**Arabidopsis thaliana At4g26220 (Probable caffeoyl-CoA O-methyltransferase At4g26220) [Q9C5D7]**

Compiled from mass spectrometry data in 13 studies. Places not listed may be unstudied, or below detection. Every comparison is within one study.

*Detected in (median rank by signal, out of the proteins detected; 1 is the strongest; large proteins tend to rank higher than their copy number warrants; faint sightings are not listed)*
root — rank 1400 of 5700 (6 studies, 420 to 1900)
seedling — rank 2800 of 5500 (4 studies, 2400 to 3600)
seed — rank 5300 of 7800 (1 study)

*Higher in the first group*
nitrogen starvation vs control with nitrogen — Arabidopsis thaliana Col-0 plants — 4.4× (n=4)
carbon starvation vs control with carbon, in atg5 knockout — Arabidopsis thaliana plants — 1.7× (n=4)
nitrogen starvation vs control with nitrogen, in atg5 knockout — Arabidopsis thaliana plants — 3.6× (n=4)
nitrogen starvation vs control with nitrogen, in atg7 knockout — Arabidopsis thaliana plants — 4× (n=4); this study has 2 more such comparisons

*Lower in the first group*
10 mM KNO3 vs 1 mM KNO3, in Col-0 wild type — roots of 11-day-old Arabidopsis thaliana seedlings — 1.8× (n=4)
24 h white light vs 0 h (etiolated) — whole seedlings of Arabidopsis thaliana Col-0 grown 3 days in the dark — 4.1× (n=3)